# fis (DNA-binding protein Fis), Escherichia coli [P0A6R3]

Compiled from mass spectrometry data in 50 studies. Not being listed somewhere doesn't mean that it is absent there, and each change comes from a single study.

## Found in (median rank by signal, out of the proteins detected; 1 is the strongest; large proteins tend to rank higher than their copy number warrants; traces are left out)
• cultured cells (Escherichia coli with Escherichia phage hildybeyeler)  no. 200 of 2400 (1 study)
• cultured cells (Escherichia coli with Escherichia virus T7)  no. 300 of 2700 (1 study)
• cultured cells  no. 500 of 1800 (41 studies, middle half 280 to 860)
• cultured cells (Escherichia coli with Eggerthella lenta)  no. 500 of 1300 (1 study)
• biofilm  no. 1000 of 2400 (1 study)

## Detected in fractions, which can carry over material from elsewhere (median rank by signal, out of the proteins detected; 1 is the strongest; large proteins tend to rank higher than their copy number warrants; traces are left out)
• cultured cells, soluble high molecular weight fraction  no. 110 of 1800 (1 study)
• cultured cells, 30S ribosomal particles  no. 120 of 1000 (1 study)
• cultured cells, extracellular vesicles  no. 140 of 750 (1 study)
• cultured cells, 50S ribosomal particles  no. 160 of 860 (1 study)
• cultured cells, 50S ribosomal subunits  no. 130 of 560 (1 study)
• cultured cells, ribosomes  no. 140 of 660 (1 study)
• cultured cells, 20S particles  no. 190 of 1100 (1 study)
• cultured cells, 40S particles  no. 190 of 1000 (1 study)
• cultured cells, soluble fraction  no. 340 of 2100 (1 study)
• cultured cells, insoluble fraction  no. 520 of 2000 (2 studies, 500 to 540)

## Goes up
• uropathogenic Escherichia coli CFT073 cells grown in MOPS glucose minimal medium; aerobic vs anaerobic growth, wild type: 1.6-fold (n=3)
• Escherichia coli K-12 cells growing in LB; 45 min outgrowth vs stationary phase (0 min): 16-fold (n=2)
• Escherichia coli K-12 cells growing in LB; 90 min outgrowth vs stationary phase (0 min): 85-fold (n=2)
• Escherichia coli ATCC 25922 grown to early stationary phase in Mueller-Hinton broth; nitroxoline-resistant mutant M7 vs wild type: 1.6-fold (n=4)
• Escherichia coli ATCC 25922 cells grown in LB to early stationary phase; corramycin (0.125x MIC) vs DMSO: 4.3-fold (n=4)
• Escherichia coli BW25113 cells grown in M9 minimal medium; glucose plus casamino acids vs glucose only, wild type: 1.7-fold (n=3)

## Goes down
• Escherichia coli MG1655 cells grown in LB; dnaKJ deletion vs wild type: 1.7-fold (n=2)
• Escherichia coli clinical strain B36 cells; human serum vs RPMI medium, 2 h: 1.9-fold (n=6)
• uropathogenic Escherichia coli CFT073 cells grown in MOPS glucose minimal medium; fur deletion vs wild type, anaerobic growth: 2.1-fold (n=3)
• uropathogenic Escherichia coli CFT073 cells grown in MOPS glucose minimal medium; fur ryhB double deletion vs wild type, anaerobic growth: 1.8-fold (n=3)
• Escherichia coli K-12 cultures grown in LB; carbon starvation (4 h in M9 salts without carbon) vs exponential growth in LB: 4.1-fold (n=2)
• Escherichia coli K-12 DH5α cells grown in M9LB medium; exponential phase vs lag phase: 1.7-fold (n=3)
• Escherichia coli K-12 DH5α cells grown in M9LB medium; early stationary phase vs exponential phase: 5.1-fold (n=3)
• Escherichia coli BW25113 cells grown in Mueller Hinton broth, stationary phase; tolC ybjP double deletion vs wild type, stationary phase: 10-fold (n=3)
• soluble fraction of E. coli delta metC cells grown in minimal medium to stationary phase; Resc4 expression vs natural metC expression: 5-fold (n=3)

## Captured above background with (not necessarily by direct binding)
• anti-FLAG pull-downs from Escherichia coli K12 lysate with TEV elution; RpoB-SPA pull-down vs untagged K12 mock pull-down: 95-fold (n=3, technical repeats)

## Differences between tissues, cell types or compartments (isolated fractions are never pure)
• Escherichia coli cultured cells; outer membrane vesicles vs parent whole bacteria: 20-fold higher (n=3)